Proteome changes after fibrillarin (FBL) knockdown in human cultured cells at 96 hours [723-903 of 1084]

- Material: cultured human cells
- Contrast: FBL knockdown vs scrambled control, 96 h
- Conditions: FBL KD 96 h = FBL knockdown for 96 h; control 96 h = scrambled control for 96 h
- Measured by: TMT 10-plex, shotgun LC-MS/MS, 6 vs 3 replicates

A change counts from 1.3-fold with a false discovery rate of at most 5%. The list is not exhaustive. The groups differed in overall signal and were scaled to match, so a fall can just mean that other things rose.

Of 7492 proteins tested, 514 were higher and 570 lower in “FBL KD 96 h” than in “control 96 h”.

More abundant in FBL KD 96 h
COQ7 (NADPH-dependent 3-demethoxyubiquinone 3-hydroxylase, mitochondrial): 1.4-fold, 6/6 agree, q=0.002; GATD1 (Glutamine amidotransferase-like class 1 domain-containing protein 1): 1.4-fold, 6/6 agree, q=0.0003; RIPK1 (Receptor-interacting serine/threonine-protein kinase 1): 1.4-fold, 6/6 agree, q=0.0001; CYB5A (Cytochrome b5): 1.4-fold, 6/6 agree, q=0.01; ZZZ3 (ZZ-type zinc finger-containing protein 3): 1.4-fold, 6/6 agree, q=0.005; MMUT (Methylmalonyl-CoA mutase, mitochondrial): 1.4-fold, 6/6 agree, q=0.0003; SAAL1 (Protein SAAL1): 1.4-fold, 6/6 agree, q=0.003; ITGA5 (Integrin alpha-5): 1.4-fold, 6/6 agree, q=0.009; TCHP (Trichoplein keratin filament-binding protein): 1.4-fold, 6/6 agree, q=0.03; ADAM8 (Disintegrin and metalloproteinase domain-containing protein 8): 1.4-fold, 6/6 agree, q=0.005; BSDC1 (BSD domain-containing protein 1): 1.4-fold, 6/6 agree, q=0.009; SRP9 (Signal recognition particle 9 kDa protein): 1.4-fold, 6/6 agree, q=0.02; UBAP1 (Ubiquitin-associated protein 1): 1.4-fold, 6/6 agree, q=0.003; WDR4 (tRNA (guanine-N(7)-)-methyltransferase non-catalytic subunit WDR4): 1.4-fold, 6/6 agree, q=0.02; FPGT (Fucose-1-phosphate guanylyltransferase): 1.4-fold, 6/6 agree, q=0.004; OGFOD2 (2-oxoglutarate and iron-dependent oxygenase domain-containing protein 2): 1.4-fold, 6/6 agree, q=0.0004; ALKBH3 (Alpha-ketoglutarate-dependent dioxygenase alkB homolog 3): 1.4-fold, 6/6 agree, q=0.005; HNRNPF (Heterogeneous nuclear ribonucleoprotein F): 1.4-fold, 6/6 agree, q=0.0002; MRPS10 (Small ribosomal subunit protein uS10m): 1.4-fold, 6/6 agree, q=0.01; CISD1 (CDGSH iron-sulfur domain-containing protein 1): 1.4-fold, 6/6 agree, q=0.01; ARL4C (ADP-ribosylation factor-like protein 4C): 1.4-fold, 6/6 agree, q=0.01; CGRRF1 (Cell growth regulator with RING finger domain protein 1): 1.4-fold, 6/6 agree, q=0.01; COPB2 (Coatomer subunit beta'): 1.4-fold, 6/6 agree, q=0.002; CREB3 (Cyclic AMP-responsive element-binding protein 3): 1.4-fold, 6/6 agree, q=0.01; UBE3C (Ubiquitin-protein ligase E3C): 1.4-fold, 6/6 agree, q=0.0005.
POFUT1 (GDP-fucose protein O-fucosyltransferase 1): 1.4-fold, 6/6 agree, q=0.0001; MTHFR (Methylenetetrahydrofolate reductase (NADPH)): 1.4-fold, 6/6 agree, q=0.003; CIR1 (Corepressor interacting with RBPJ 1): 1.4-fold, 6/6 agree, q=0.001; TRIM13 (E3 ubiquitin-protein ligase TRIM13): 1.4-fold, 6/6 agree, q=0.008; CSNK2B (Casein kinase II subunit beta): 1.4-fold, 6/6 agree, q=0.03; IFT27 (Intraflagellar transport protein 27 homolog): 1.4-fold, 6/6 agree, q=0.001; SRSF4 (Serine/arginine-rich splicing factor 4): 1.3-fold, 6/6 agree, q=0.002; LMAN2L (VIP36-like protein): 1.3-fold, 6/6 agree, q=0.006; KLHL5 (Kelch-like protein 5): 1.3-fold, 6/6 agree, q=0.02; SART3 (Spliceosome associated factor 3, U4/U6 recycling protein): 1.3-fold, 6/6 agree, q=0.0001; MAL2 (Protein MAL2): 1.3-fold, 6/6 agree, q=0.01; PPIL3 (Peptidyl-prolyl cis-trans isomerase-like 3): 1.3-fold, 6/6 agree, q=0.003; MAGI1 (Membrane-associated guanylate kinase, WW and PDZ domain-containing protein 1): 1.3-fold, 6/6 agree, q=0.05; VMA21 (Vacuolar ATPase assembly integral membrane protein VMA21): 1.3-fold, 6/6 agree, q=0.04; CALR (Calreticulin): 1.3-fold, 6/6 agree, q=0.0006; ALG2 (Alpha-1,3/1,6-mannosyltransferase ALG2): 1.3-fold, 6/6 agree, q=0.006; ACVR2A (Activin receptor type-2A): 1.3-fold, 6/6 agree, q=0.04; TRAFD1 (TRAF-type zinc finger domain-containing protein 1): 1.3-fold, 6/6 agree, q=0.001; DPYD (Dihydropyrimidine dehydrogenase [NADP(+)]): 1.3-fold, 6/6 agree, q=0.002; ASB6 (Ankyrin repeat and SOCS box protein 6): 1.3-fold, 6/6 agree, q=0.0007; MAPRE3 (Microtubule-associated protein RP/EB family member 3): 1.3-fold, 6/6 agree, q=0.01; DCAF6 (DDB1- and CUL4-associated factor 6): 1.3-fold, 6/6 agree, q=0.006; MYO18A (Unconventional myosin-XVIIIa): 1.3-fold, 6/6 agree, q=0.001; MRTFB (Myocardin-related transcription factor B): 1.3-fold, 6/6 agree, q=0.03; ATXN7L3B (Ataxin-7-like protein 3B): 1.3-fold, 6/6 agree, q=0.0006.
LXN (Latexin): 1.3-fold, 6/6 agree, q=0.0008; PIK3R2 (Phosphatidylinositol 3-kinase regulatory subunit beta): 1.3-fold, 6/6 agree, q=0.05; MAGT1 (Dolichyl-diphosphooligosaccharide--protein glycosyltransferase subunit MAGT1): 1.3-fold, 6/6 agree, q=0.003; SNX9 (Sorting nexin-9): 1.3-fold, 6/6 agree, q=0.03; LDAF1 (Lipid droplet assembly factor 1): 1.3-fold, 6/6 agree, q=0.009; ANK1 (Ankyrin-1): 1.3-fold, 6/6 agree, q=0.005; PPP1R7 (Protein phosphatase 1 regulatory subunit 7): 1.3-fold, 6/6 agree, q=0.02; GRB2 (Growth factor receptor-bound protein 2): 1.3-fold, 6/6 agree, q=0.005; ATL3 (Atlastin-3): 1.3-fold, 6/6 agree, q=0.006; KIF16B (Kinesin-like protein KIF16B): 1.3-fold, 6/6 agree, q=0.0001; LENG8 (Leukocyte receptor cluster member 8): 1.3-fold, 6/6 agree, q=0.0005; CEP43 (Centrosomal protein 43): 1.3-fold, 6/6 agree, q=0.05; GTF2E1 (General transcription factor IIE subunit 1): 1.3-fold, 6/6 agree, q=0.009; COX5B (Cytochrome c oxidase subunit 5B, mitochondrial): 1.3-fold, 6/6 agree, q=0.005; SLMAP (Sarcolemmal membrane-associated protein): 1.3-fold, 6/6 agree, q=0.0003; GPR107 (Protein GPR107): 1.3-fold, 6/6 agree, q=0.006; NEU3 (Sialidase-3): 1.3-fold, 6/6 agree, q=0.01; WBP1L (WW domain binding protein 1-like): 1.3-fold, 6/6 agree, q=0.01; COPS7A (COP9 signalosome complex subunit 7a): 1.3-fold, 6/6 agree, q=0.03; PRCC (Proline-rich protein PRCC): 1.3-fold, 6/6 agree, q=0.001; DNAJC3 (DnaJ homolog subfamily C member 3): 1.3-fold, 6/6 agree, q=0.009; AHR (Aryl hydrocarbon receptor): 1.3-fold, 6/6 agree, q=0.002; EXOC6B (Exocyst complex component 6B): 1.3-fold, 6/6 agree, q=0.004; PLEKHF1 (Pleckstrin homology domain-containing family F member 1): 1.3-fold, 6/6 agree, q=0.01; FHIP1B (FHF complex subunit HOOK-interacting protein 1B): 1.3-fold, 6/6 agree, q=0.003.
ABRAXAS1 (BRCA1-A complex subunit Abraxas 1): 1.3-fold, 6/6 agree, q=0.01; TLE1 (Transducin-like enhancer protein 1): 1.3-fold, 6/6 agree, q=0.001; RBM4 (RNA-binding protein 4): 1.3-fold, 6/6 agree, q=0.0005; SELENOK (Selenoprotein K): 1.3-fold, 6/6 agree, q=0.003; VIPAS39 (Spermatogenesis-defective protein 39 homolog): 1.3-fold, 6/6 agree, q=0.0007; TM9SF2 (Transmembrane 9 superfamily member 2): 1.3-fold, 6/6 agree, q=0.02; SYNJ2 (Synaptojanin-2): 1.3-fold, 6/6 agree, q=0.001; SLC9A1 (Sodium/hydrogen exchanger 1): 1.3-fold, 6/6 agree, q=0.03; CUL5 (Cullin-5): 1.3-fold, 6/6 agree, q=0.0003; POGLUT2 (Protein O-glucosyltransferase 2): 1.3-fold, 6/6 agree, q=0.0006; SF3B6 (Splicing factor 3B subunit 6): 1.3-fold, 6/6 agree, q=0.02; CEMIP2 (Cell surface hyaluronidase CEMIP2): 1.3-fold, 6/6 agree, q=0.0002; MCCC1 (Methylcrotonoyl-CoA carboxylase subunit alpha, mitochondrial): 1.3-fold, 6/6 agree, q=0.002; RANBP10 (Ran-binding protein 10): 1.3-fold, 6/6 agree, q=0.03; OCRL (Inositol polyphosphate 5-phosphatase OCRL): 1.3-fold, 6/6 agree, q=0.01.

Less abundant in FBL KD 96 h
EIF2A (Eukaryotic translation initiation factor 2A): 1.4-fold, 6/6 agree, q=0.004; FABP5 (Fatty acid-binding protein 5): 1.4-fold, 6/6 agree, q=0.0001; MAPK8 (Mitogen-activated protein kinase 8): 1.4-fold, 6/6 agree, q=0.0007; PALM2AKAP2 (PALM2-AKAP2 fusion protein): 1.4-fold, 6/6 agree, q=0.006; RRS1 (Ribosome biogenesis regulatory protein homolog): 1.4-fold, 6/6 agree, q=0.0006; HMGB1 (High mobility group protein B1): 1.4-fold, 6/6 agree, q=0.002; IREB2 (Iron-responsive element-binding protein 2): 1.4-fold, 6/6 agree, q=0.004; GLRX3 (Glutaredoxin-3): 1.4-fold, 6/6 agree, q=0.002; RPS4Y1 (Small ribosomal subunit protein eS4, Y isoform 1): 1.4-fold, 6/6 agree, q=0.0004; RPL14 (Large ribosomal subunit protein eL14): 1.4-fold, 6/6 agree, q=0.0009; NSD2 (Histone-lysine N-methyltransferase NSD2): 1.4-fold, 6/6 agree, q=0.01; RNF10 (E3 ubiquitin-protein ligase RNF10): 1.4-fold, 6/6 agree, q=0.005; RPUSD4 (Pseudouridylate synthase RPUSD4, mitochondrial): 1.4-fold, 6/6 agree, q=0.01; CRAT (Carnitine O-acetyltransferase): 1.4-fold, 6/6 agree, q=0.0005; PAFAH1B2 (Platelet-activating factor acetylhydrolase IB subunit alpha2): 1.4-fold, 6/6 agree, q=0.03; BUB1 (Mitotic checkpoint serine/threonine-protein kinase BUB1): 1.4-fold, 6/6 agree, q=0.001; SWAP70 (Switch-associated protein 70): 1.4-fold, 6/6 agree, q=0.003; PDLIM7 (PDZ and LIM domain protein 7): 1.4-fold, 6/6 agree, q=0.0002; PTBP2 (Polypyrimidine tract-binding protein 2): 1.4-fold, 6/6 agree, q=0.002; ATAD5 (ATPase family AAA domain-containing protein 5): 1.4-fold, 6/6 agree, q=0.009; RPS14 (Small ribosomal subunit protein uS11): 1.4-fold, 6/6 agree, q=0.0001; KCTD10 (BTB/POZ domain-containing adapter for CUL3-mediated RhoA degradation protein 3): 1.4-fold, 6/6 agree, q=0.0006; UTP11 (Probable U3 small nucleolar RNA-associated protein 11): 1.4-fold, 6/6 agree, q=0.0005; CBLB (E3 ubiquitin-protein ligase CBL-B): 1.4-fold, 6/6 agree, q=0.001; MELK (Maternal embryonic leucine zipper kinase): 1.4-fold, 6/6 agree, q=0.03.
RB1 (Retinoblastoma-associated protein): 1.4-fold, 6/6 agree, q=0.02; PRKCD (Protein kinase C delta type): 1.4-fold, 6/6 agree, q=0.002; TANC1 (Protein TANC1): 1.4-fold, 6/6 agree, q=0.001; RPS2 (Small ribosomal subunit protein uS5): 1.4-fold, 6/6 agree, q=7e-05; RPS23 (Small ribosomal subunit protein uS12): 1.4-fold, 6/6 agree, q=0.0004; TUBB (Tubulin beta chain): 1.4-fold, 6/6 agree, q=0.0003; TFDP1 (Transcription factor Dp-1): 1.4-fold, 6/6 agree, q=0.006; RPL9 (Large ribosomal subunit protein uL6): 1.4-fold, 6/6 agree, q=0.0003; FBN1 (Fibrillin-1): 1.4-fold, 6/6 agree, q=0.0008; GEMIN5 (Gem-associated protein 5): 1.4-fold, 6/6 agree, q=0.002; CLIC6 (Chloride intracellular channel protein 6): 1.4-fold, 6/6 agree, q=0.0007; SPATA20 (Spermatogenesis-associated protein 20): 1.4-fold, 6/6 agree, q=0.003; PTK6 (Protein-tyrosine kinase 6): 1.4-fold, 6/6 agree, q=0.002; TST (Thiosulfate sulfurtransferase): 1.4-fold, 6/6 agree, q=0.001; SIMC1 (SUMO-interacting motif-containing protein 1): 1.4-fold, 6/6 agree, q=0.02; RPL10A (Large ribosomal subunit protein uL1): 1.4-fold, 6/6 agree, q=0.0003; PRKAR1A (cAMP-dependent protein kinase type I-alpha regulatory subunit): 1.4-fold, 6/6 agree, q=0.02; MTERF3 (Transcription termination factor 3, mitochondrial): 1.4-fold, 6/6 agree, q=0.0002; GPRASP2 (G-protein coupled receptor-associated sorting protein 2): 1.4-fold, 6/6 agree, q=0.002; TUBB3 (Tubulin beta-3 chain): 1.4-fold, 6/6 agree, q=0.0003; METAP1 (Methionine aminopeptidase 1): 1.4-fold, 6/6 agree, q=0.0005; OGFRL1 (Opioid growth factor receptor-like protein 1): 1.4-fold, 6/6 agree, q=0.01; STAT5A (Signal transducer and activator of transcription 5A): 1.4-fold, 6/6 agree, q=0.0002; HELLS (Lymphoid-specific helicase): 1.4-fold, 6/6 agree, q=0.03; TMX4 (Thioredoxin-related transmembrane protein 4): 1.4-fold, 6/6 agree, q=0.002.
BLM (RecQ-like DNA helicase BLM): 1.4-fold, 6/6 agree, q=0.02; PCNA (Proliferating cell nuclear antigen): 1.4-fold, 6/6 agree, q=0.002; RPL38 (Large ribosomal subunit protein eL38): 1.4-fold, 6/6 agree, q=0.0003; ZHX3 (Zinc fingers and homeoboxes protein 3): 1.4-fold, 6/6 agree, q=0.01; SPANXD (Sperm protein associated with the nucleus on the X chromosome D): 1.4-fold, 6/6 agree, q=0.001; INPP4B (Inositol polyphosphate 4-phosphatase type II): 1.4-fold, 6/6 agree, q=0.01; IDH2 (Isocitrate dehydrogenase [NADP], mitochondrial): 1.4-fold, 6/6 agree, q=0.0009; PYGL (Glycogen phosphorylase, liver form): 1.4-fold, 6/6 agree, q=0.0005; NUDT12 (NAD-capped RNA hydrolase NUDT12): 1.4-fold, 6/6 agree, q=0.0006; TUBB4B (Tubulin beta-4B chain): 1.4-fold, 6/6 agree, q=0.0003; STARD13 (StAR-related lipid transfer protein 13): 1.4-fold, 6/6 agree, q=0.0005; TUBB2A (Tubulin beta-2A chain): 1.4-fold, 6/6 agree, q=0.0004; MFSD4B (Sodium-dependent glucose transporter 1): 1.4-fold, 6/6 agree, q=0.01; CHKA (Choline kinase alpha): 1.4-fold, 6/6 agree, q=0.0006; MGST3 (Glutathione S-transferase 3, mitochondrial): 1.4-fold, 6/6 agree, q=0.0005; KNL1 (Outer kinetochore KNL1 complex subunit KNL1): 1.4-fold, 6/6 agree, q=0.01; SNAPC4 (snRNA-activating protein complex subunit 4): 1.4-fold, 6/6 agree, q=0.01; USP53 (Ubiquitin carboxyl-terminal hydrolase 53): 1.4-fold, 6/6 agree, q=0.02; TTF2 (Transcription termination factor 2): 1.4-fold, 6/6 agree, q=0.002; RPS16 (Small ribosomal subunit protein uS9): 1.4-fold, 6/6 agree, q=0.004; RPS19 (Small ribosomal subunit protein eS19): 1.4-fold, 6/6 agree, q=0.01; TCF12 (Transcription factor 12): 1.4-fold, 6/6 agree, q=0.006; TPX2 (Targeting protein for Xklp2): 1.4-fold, 6/6 agree, q=0.02; CAVIN1 (Caveolae-associated protein 1): 1.4-fold, 6/6 agree, q=0.02; PPFIBP2 (Liprin-beta-2): 1.4-fold, 6/6 agree, q=0.0007.
CDK1 (Cyclin-dependent kinase 1): 1.4-fold, 6/6 agree, q=0.002; CD46 (Membrane cofactor protein): 1.4-fold, 6/6 agree, q=0.02; PTPN12 (Tyrosine-protein phosphatase non-receptor type 12): 1.4-fold, 6/6 agree, q=0.0003; SRM (Spermidine synthase): 1.4-fold, 6/6 agree, q=0.01; MTHFD1L (Monofunctional C1-tetrahydrofolate synthase, mitochondrial): 1.4-fold, 6/6 agree, q=0.01; RPL4 (Large ribosomal subunit protein uL4): 1.4-fold, 6/6 agree, q=0.0001; PYCR1 (Pyrroline-5-carboxylate reductase 1, mitochondrial): 1.4-fold, 6/6 agree, q=0.0002; GRAMD4 (GRAM domain-containing protein 4): 1.4-fold, 6/6 agree, q=0.02; NOL12 (Nucleolar protein 12): 1.4-fold, 6/6 agree, q=0.02; FRA10AC1 (Protein FRA10AC1): 1.4-fold, 6/6 agree, q=0.003; CCDC86 (Coiled-coil domain-containing protein 86): 1.4-fold, 6/6 agree, q=0.0003; ZNF629 (Zinc finger protein 629): 1.4-fold, 6/6 agree, q=0.0004; CBR4 (3-oxoacyl-[acyl-carrier-protein] reductase): 1.3-fold, 6/6 agree, q=0.003; FLNC (Filamin-C): 1.3-fold, 6/6 agree, q=0.0003; PKN3 (Serine/threonine-protein kinase N3): 1.3-fold, 6/6 agree, q=0.001; STAT5B (Signal transducer and activator of transcription 5B): 1.3-fold, 6/6 agree, q=0.0003.